## Mytilus galloprovincialis Beta-galactosidase (MGAL_10B090828)

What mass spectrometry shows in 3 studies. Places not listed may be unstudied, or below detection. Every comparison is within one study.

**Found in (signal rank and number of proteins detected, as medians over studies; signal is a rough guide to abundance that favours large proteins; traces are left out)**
  oocytes: #160 of 2700 (1 study)
  gill: #690 of 3600 (1 study)
  hemocytes: #390 of 1100 (1 study)